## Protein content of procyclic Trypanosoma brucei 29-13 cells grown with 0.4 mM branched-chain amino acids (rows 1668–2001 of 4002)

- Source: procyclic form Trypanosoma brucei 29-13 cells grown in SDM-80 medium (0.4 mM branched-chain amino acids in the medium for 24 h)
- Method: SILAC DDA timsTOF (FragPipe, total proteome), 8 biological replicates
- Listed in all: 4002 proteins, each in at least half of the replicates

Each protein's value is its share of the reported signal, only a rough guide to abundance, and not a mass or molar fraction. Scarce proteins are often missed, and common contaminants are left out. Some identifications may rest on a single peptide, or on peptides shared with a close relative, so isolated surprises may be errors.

rank	gene	protein name	share (ppm)	seen in
1668	Tb927.11.10570		76	8/8
1669	Tb927.7.540		76	8/8
1670	Tb927.5.3850		76	8/8
1671	Tb927.6.4130		76	8/8
1672	Tb927.4.1740		76	8/8
1673	Tb927.3.3940		76	8/8
1674	Tb927.3.4990		75	8/8
1675	Tb927.3.3850		75	8/8
1676	Tb927.10.5830		75	8/8
1677	Tb927.11.1540		75	8/8
1678	Tb927.9.1770		75	8/8
1679	Tb927.9.2760		75	8/8
1680	Tb927.9.8710		75	6/8
1681	Tb927.11.5500		75	8/8
1682	Tb927.9.9520		75	8/8
1683	Tb927.9.2590		74	8/8
1684	Tb927.9.10010		74	8/8
1685	Tb11.v5.0580		74	8/8
1686	Tb927.4.3540		74	8/8
1687	Tb927.6.4430		74	8/8
1688	Tb927.6.4010		74	8/8
1689	Tb927.9.11770		74	8/8
1690	Tb927.10.1310		74	8/8
1691	Tb927.7.5820		74	8/8
1692	TB927.1.4490	Acetyltransferase, putative	74	8/8
1693	Tb927.7.2710		74	8/8
1694	Tb927.6.4380		74	8/8
1695	Tb927.10.8880		74	8/8
1696	Tb927.10.7430		74	8/8
1697	Tb927.10.11590		74	8/8
1698	Tb927.10.15660		74	8/8
1699	Tb927.8.4150		74	8/8
1700	Tb927.11.6530		73	8/8
1701	Tb927.11.2280		73	8/8
1702	Tb927.11.13130		73	7/8
1703	Tb927.11.10200		73	8/8
1704	Tb927.4.3150		73	8/8
1705	Tb927.11.3270		73	8/8
1706	Tb927.11.5600		73	8/8
1707	Tb927.4.3140		73	8/8
1708	Tb927.11.910		72	8/8
1709	Tb927.6.2710		72	8/8
1710	Tb927.6.2690		72	8/8
1711	Tb927.10.430		72	8/8
1712	Tb927.9.14080		72	8/8
1713	Tb927.11.2620		72	8/8
1714	Tb927.11.14950		72	8/8
1715	Tb927.7.6990		72	8/8
1716	Tb927.11.16610		72	8/8
1717	Tb927.8.4010		72	8/8
1718	Tb927.11.11100		71	8/8
1719	Tb927.2.2340		71	8/8
1720	Tb927.9.3640		71	8/8
1721	Tb927.10.920		71	8/8
1722	Tb927.11.14490		71	8/8
1723	Tb927.7.4100		71	8/8
1724	Tb927.10.1830		71	8/8
1725	Tb927.6.1270		71	8/8
1726	Tb927.11.2090		71	8/8
1727	Tb927.6.1200		70	8/8
1728	Tb927.11.3660		70	8/8
1729	Tb927.9.3770		70	8/8
1730	Tb927.3.2150		70	8/8
1731	Tb927.10.880		70	8/8
1732	Tb927.6.1520		70	8/8
1733	Tb927.6.3540		70	8/8
1734	Tb927.11.13820		70	8/8
1735	Tb927.10.2880		70	8/8
1736	Tb927.3.750		70	8/8
1737	Tb927.5.2070		70	8/8
1738	Tb927.10.8320		70	8/8
1739	Tb927.9.8780		70	8/8
1740	Tb927.6.4630		70	8/8
1741	Tb927.10.1690		70	8/8
1742	Tb927.11.13125		69	8/8
1743	Tb927.11.14460		69	8/8
1744	Tb927.11.870		69	8/8
1745	Tb11.v5.0612		69	8/8
1746	Tb927.11.2340		69	8/8
1747	Tb927.7.3140		69	8/8
1748	Tb927.3.1810		69	8/8
1749	Tb927.3.5430		69	8/8
1750	Tb05.5K5.50		69	8/8
1751	Tb927.3.1410		69	8/8
1752	Tb927.7.6900		69	8/8
1753	Tb927.9.2160		69	8/8
1754	Tb927.11.5060		69	8/8
1755	Tb927.11.13920		69	8/8
1756	Tb927.11.12440		69	8/8
1757	Tb11.v5.0175		68	8/8
1758	Tb927.6.5040		68	8/8
1759	Tb927.5.3980		68	8/8
1760	Tb927.6.4610		68	8/8
1761	Tb927.11.6340		68	8/8
1762	Tb927.11.12610		68	8/8
1763	Tb927.10.12590		68	8/8
1764	Tb927.8.4170		68	8/8
1765	Tb927.4.660		68	8/8
1766	Tb11.v5.0193		68	8/8
1767	Tb927.6.4930		68	8/8
1768	Tb927.11.13080		68	8/8
1769	Tb927.3.4070		68	8/8
1770	Tb927.4.4160		68	8/8
1771	Tb927.10.3280		68	8/8
1772	Tb927.6.2780		68	8/8
1773	Tb927.10.14570		68	8/8
1774	Tb927.8.4380		68	8/8
1775	Tb927.10.8950		68	8/8
1776	Tb927.11.15010		67	7/8
1777	Tb927.3.910		67	8/8
1778	Tb927.11.6330		67	8/8
1779	Tb927.3.1280		67	8/8
1780	Tb927.11.3160		67	8/8
1781	Tb927.11.15560		67	8/8
1782	Tb927.11.3370		67	8/8
1783	Tb927.9.1590		67	8/8
1784	Tb927.11.5510		67	8/8
1785	Tb927.7.880		67	8/8
1786	Tb927.11.4680		67	8/8
1787	Tb927.7.6290		67	8/8
1788	Tb927.8.2860		66	8/8
1789	Tb927.10.12930		66	8/8
1790	Tb927.9.12900		66	8/8
1791	Tb927.8.5710		66	8/8
1792	Tb927.8.1820		66	8/8
1793	Tb927.10.4690		66	8/8
1794	Tb927.8.650		66	8/8
1795	Tb927.11.12480		66	8/8
1796	Tb927.10.9330		66	8/8
1797	Tb927.8.3870		66	8/8
1798	Tb927.11.9470		66	8/8
1799	Tb927.8.7700		66	8/8
1800	Tb927.4.3370		66	8/8
1801	Tb927.11.10230		66	8/8
1802	Tb927.2.4980		66	8/8
1803	Tb927.10.9840		66	8/8
1804	Tb927.11.12300		66	8/8
1805	Tb927.11.240		66	8/8
1806	Tb927.9.10200		66	8/8
1807	Tb927.3.1820		66	8/8
1808	Tb927.7.6790		65	8/8
1809	Tb927.11.5170		65	8/8
1810	Tb927.11.12830		65	8/8
1811	Tb927.3.5400		65	8/8
1812	Tb927.7.3700		65	8/8
1813	Tb927.6.2250		65	7/8
1814	Tb927.8.2820		65	8/8
1815	Tb927.11.16100		65	8/8
1816	Tb927.5.3260		65	8/8
1817	Tb927.10.11380		65	8/8
1818	Tb927.10.12210		65	8/8
1819	Tb927.5.3240		65	8/8
1820	Tb927.6.1890		65	8/8
1821	Tb927.11.13230		65	8/8
1822	Tb927.11.3850		65	8/8
1823	Tb927.11.13730		64	8/8
1824	Tb927.6.1280		64	8/8
1825	Tb927.9.12700		64	8/8
1826	Tb927.9.15060		64	8/8
1827	Tb927.8.4930		64	8/8
1828	Tb927.8.560		64	8/8
1829	Tb927.10.11870		64	8/8
1830	FEN1	Flap endonuclease 1	64	8/8
1831	TB927.1.3050	tRNA (Uracil-5-)-methyltransferase	64	8/8
1832	Tb927.6.4180		64	8/8
1833	Tb927.11.13580		64	8/8
1834	Tb927.9.10890		64	8/8
1835	Tb927.11.2330		64	8/8
1836	Tb927.11.4330		64	8/8
1837	Tb927.5.1680		64	8/8
1838	Tb927.7.320		64	8/8
1839	Tb927.4.920		63	8/8
1840	Tb927.9.12990		63	8/8
1841	Tb927.8.5990		63	8/8
1842	Tb927.10.7550		63	8/8
1843	Tb927.5.2890		63	8/8
1844	Tb927.10.4220		63	8/8
1845	Tb927.3.5610		63	8/8
1846	Tb927.10.10320		63	8/8
1847	Tb927.10.720		63	8/8
1848	Tb927.7.3270		63	8/8
1849	Tb927.11.15270		63	8/8
1850	Tb927.9.3010		63	8/8
1851	Tb927.3.2660		63	8/8
1852	Tb927.11.5970		63	8/8
1853	Tb927.11.11290		62	8/8
1854	TB927.1.1540	Uncharacterized protein	62	8/8
1855	Tb927.10.4620		62	8/8
1856	Tb927.11.9550		62	8/8
1857	Tb927.10.6850		62	8/8
1858	Tb927.10.3770		62	8/8
1859	Tb927.3.5540		62	8/8
1860	Tb927.8.4220		62	8/8
1861	Tb927.6.2860		62	8/8
1862	Tb927.9.11030		62	8/8
1863	Tb927.11.6230		62	8/8
1864	Tb05.5K5.90		62	8/8
1865	Tb927.3.680		62	8/8
1866	Tb927.11.280		62	8/8
1867	Tb927.4.4360		62	8/8
1868	Tb927.6.1860		62	8/8
1869	Tb927.11.16660		62	8/8
1870	Tb927.4.720		62	8/8
1871	Tb927.7.5460		62	8/8
1872	TB927.1.3450	Uncharacterized protein	62	8/8
1873	Tb11.v5.0742		61	8/8
1874	Tb927.3.2170		61	8/8
1875	Tb927.11.16080		61	8/8
1876	TB927.1.1710	Transmembrane protein, conserved	61	8/8
1877	Tb927.9.7180		61	8/8
1878	Tb927.8.1120		61	8/8
1879	Tb927.4.4690		61	8/8
1880	Tb927.10.11080		61	8/8
1881	Tb927.8.3770		61	8/8
1882	Tb927.2.4280		61	7/8
1883	Tb927.3.5500		61	8/8
1884	Tb927.3.5420		61	8/8
1885	Tb927.7.3750		61	7/8
1886	Tb927.7.4685		61	8/8
1887	Tb927.11.2030		61	8/8
1888	Tb927.3.2650		61	8/8
1889	Tb927.11.4490		60	8/8
1890	Tb927.8.1890		60	8/8
1891	Tb927.8.4290		60	8/8
1892	Tb927.10.740		60	8/8
1893	Tb927.9.12820		60	8/8
1894	Tb927.11.16720		60	5/8
1895	Tb927.3.640		60	8/8
1896	Tb927.3.1290		60	8/8
1897	Tb927.10.12960		60	8/8
1898	Tb927.4.2340		60	8/8
1899	Tb927.3.1140		60	8/8
1900	Tb927.3.1200		60	8/8
1901	Tb927.11.10080		60	8/8
1902	Tb927.11.10880		60	8/8
1903	TB927.1.670	Uncharacterized protein	60	7/8
1904	Tb927.11.11850		60	8/8
1905	Tb927.8.4870		60	8/8
1906	Tb927.4.1920		60	8/8
1907	Tb927.11.12240		60	8/8
1908	Tb927.10.10620		59	8/8
1909	Tb927.10.13650		59	8/8
1910	Tb927.6.5090		59	8/8
1911	Tb927.11.16400		59	7/8
1912	Tb927.8.1410		59	8/8
1913	Tb927.5.1200		59	8/8
1914	Tb927.8.1560		59	8/8
1915	Tb927.8.2330		59	8/8
1916	Tb927.11.4550		59	8/8
1917	Tb927.8.5400		59	8/8
1918	Tb927.10.14040		59	8/8
1919	Tb927.11.2420		59	8/8
1920	Tb927.9.1880		59	8/8
1921	Tb927.10.8660		59	8/8
1922	Tb927.11.440		59	8/8
1923	Tb927.2.2190		59	8/8
1924	Tb927.8.940		59	5/8
1925	Tb927.11.15120		58	8/8
1926	Tb927.7.1310		58	8/8
1927	TB927.1.540	DNA-directed RNA polymerase subunit beta	58	8/8
1928	Tb927.4.2700		58	8/8
1929	Tb927.3.690		58	8/8
1930	Tb927.10.5130		58	8/8
1931	Tb927.7.1430		58	8/8
1932	Tb927.7.5770		58	8/8
1933	Tb927.2.4700		58	8/8
1934	Tb927.4.2030		58	8/8
1935	Tb927.8.6970		58	8/8
1936	Tb927.10.13620		57	8/8
1937	Tb927.2.4540		57	8/8
1938	Tb927.3.4730		57	8/8
1939	Tb927.9.14480		57	8/8
1940	Tb927.3.4190		57	8/8
1941	Tb927.6.1430		57	8/8
1942	Tb927.3.4940		57	8/8
1943	Tb927.6.2960		57	4/8
1944	Tb927.10.5400		57	8/8
1945	Tb927.8.1150		57	7/8
1946	Tb11.v5.1020		57	8/8
1947	Tb927.11.2580		57	8/8
1948	Tb927.2.2990		57	8/8
1949	Tb927.2.2230		57	8/8
1950	Tb927.8.7510		57	8/8
1951	Tb927.9.9630		57	8/8
1952	Tb927.10.3150		57	8/8
1953	Tb927.11.6390		57	8/8
1954	Tb11.v5.0639		57	8/8
1955	Tb927.4.1890		57	8/8
1956	Tb927.6.3150		57	8/8
1957	Tb927.7.7470		57	8/8
1958	Tb927.8.3550		56	8/8
1959	Tb11.v5.0412		56	5/8
1960	Tb927.4.4040		56	8/8
1961	Tb927.2.1860		56	8/8
1962	Tb927.7.2750		56	7/8
1963	Tb927.10.5860		56	8/8
1964	Tb927.11.6000		56	8/8
1965	Tb927.11.4230		56	8/8
1966	Tb927.11.13400		56	8/8
1967	Tb927.11.14230		56	8/8
1968	Tb927.10.1980		56	8/8
1969	Tb927.5.2620		56	8/8
1970	Tb927.11.3840		56	8/8
1971	Tb927.5.2520		56	8/8
1972	Tb927.11.7180		56	7/8
1973	Tb927.9.3440		56	8/8
1974	Tb927.11.4850		56	8/8
1975	Tb927.4.380		56	8/8
1976	Tb927.7.6450		55	8/8
1977	DHSp	Deoxyhypusine synthase regulatory subunit	55	8/8
1978	Tb927.2.2940		55	8/8
1979	Tb927.7.3810		55	8/8
1980	Tb927.7.4030		55	8/8
1981	Tb927.3.5150		55	8/8
1982	Tb927.11.7080		55	8/8
1983	Tb927.7.1400		55	8/8
1984	Tb927.4.460		55	8/8
1985	Tb927.7.3780		55	8/8
1986	Tb927.10.9020		55	8/8
1987	Tb927.9.14100		55	8/8
1988	Tb927.5.1130		55	8/8
1989	Tb927.11.15210		55	8/8
1990	Tb927.8.2460		55	8/8
1991	Tb927.10.10350		55	8/8
1992	Tb927.7.1710		54	8/8
1993	Tb927.4.1310		54	8/8
1994	Tb927.10.4080		54	8/8
1995	Tb927.11.9560		54	7/8
1996	Tb927.4.5000		54	8/8
1997	Tb927.3.3230		54	8/8
1998	Tb927.4.2220		54	8/8
1999	TB927.1.5000	Uncharacterized protein	54	8/8
2000	Tb927.11.16860		54	8/8
2001	Tb927.6.1030		54	8/8